ATP/GTP-binding site motif A (P-loop):HypB/UreG, nucleotide-binding:Hydrogenase accessory protein HypB (MMP1520), Methanococcus maripaludis

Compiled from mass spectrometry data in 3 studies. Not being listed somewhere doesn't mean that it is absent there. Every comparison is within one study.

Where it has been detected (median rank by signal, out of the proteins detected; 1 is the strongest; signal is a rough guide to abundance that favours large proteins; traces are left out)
* cultured cells: #410 of 1200 (2 studies, 400 to 410)
* cultured cells (Methanococcus maripaludis with Desulfovibrio vulgaris): #1500 of 3000 (1 study)

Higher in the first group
* HR2 coculture sample 300 vs ancestral coculture — syntrophic coculture of Methanococcus maripaludis and Desulfovibrio vulgaris — 1.7x (n=5)

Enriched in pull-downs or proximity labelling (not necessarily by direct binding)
* HypB-Strep pull-down vs empty vector pull-down — Strep-Tactin pull-downs from Methanococcus maripaludis cultures carrying the pST expression vector — 340x (n=2)